== DNA adenine methylase (dam), Escherichia coli [P0AEE8] ==

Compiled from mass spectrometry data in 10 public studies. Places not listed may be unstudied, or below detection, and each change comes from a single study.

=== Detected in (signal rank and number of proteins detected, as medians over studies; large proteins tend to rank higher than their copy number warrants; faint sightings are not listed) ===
* cultured cells (Escherichia coli with Escherichia virus T7): no. 1200 of 2700 (1 study)
* biofilm: no. 1300 of 2400 (1 study)
* cultured cells: no. 1300 of 2500 (7 studies, 1100 to 1800)

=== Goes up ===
* OOPS interphase (protein-RNA adducts) from UV-cross-linked Escherichia coli cells; RNase digestion vs no RNase: 2.4x (n=4)
* Escherichia coli K-12 MG1655 cultures; 5x rnpA49 amplification vs rnpA49 parent, both at 30 C: 1.4x (n=2)

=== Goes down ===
* Escherichia coli K-12 MG1655 cultures; 5x rnpA49 amplification vs rnpA49 parent, both at 40 C: 1.4x (n=2)